RBM39 (RNA binding motif protein 39), Oryctolagus cuniculus [A0A5F9DGH8]

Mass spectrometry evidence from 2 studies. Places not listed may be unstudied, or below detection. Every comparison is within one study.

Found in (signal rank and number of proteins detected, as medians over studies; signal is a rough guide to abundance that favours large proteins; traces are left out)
- liver — rank 600 of 1100 (1 study)
- liver (Oryctolagus cuniculus with Rabbit haemorrhagic disease virus) — rank 740 of 1200 (1 study)
- heart left ventricle — rank 1800 of 4300 (1 study)